== DIO1 Type I iodothyronine deiodinase in Homo sapiens [P49895] ==

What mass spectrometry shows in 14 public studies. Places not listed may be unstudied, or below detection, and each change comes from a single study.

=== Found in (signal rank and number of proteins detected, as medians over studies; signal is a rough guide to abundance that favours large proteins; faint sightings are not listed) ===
  kidney tubules  #2100 of 5000 (1 study)
  liver  #2800 of 5200 (6 studies, 2000 to 3600)
  kidney  #3300 of 6400 (1 study)
  hepatocytes  #2900 of 4800 (4 studies, 2600 to 3100)
  primary hepatocytes  #3400 of 5400 (2 studies, 3100 to 3600)

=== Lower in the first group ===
  formalin-fixed paraffin-embedded liver tissue from patients with hepatocellular carcinoma; lymphocyte-rich hepatocellular carcinoma vs adjacent normal tissue: 3.2× (n=13)

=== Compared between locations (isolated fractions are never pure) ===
  Homo sapiens; hepatic stellate cells vs hepatocytes: quantified only in Hepatocytes (n=3)
  Homo sapiens; liver sinusoidal endothelial cells vs hepatocytes: quantified only in Hepatocytes (n=3)